seqA – Negative modulator of initiation of replication, Proteus mirabilis

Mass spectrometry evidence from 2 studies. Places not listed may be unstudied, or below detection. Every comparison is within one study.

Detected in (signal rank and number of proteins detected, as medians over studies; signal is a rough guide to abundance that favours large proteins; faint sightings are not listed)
cultured cells [no. 560 of 1700 (1 study)]
biofilm (Proteus mirabilis with Escherichia coli) [no. 1600 of 5300 (1 study)]
biofilm (Proteus mirabilis with Escherichia coli with Enterococcus faecalis) [no. 1700 of 5700 (1 study)]
biofilm (Proteus mirabilis with Enterococcus faecalis) [no. 1700 of 5000 (1 study)]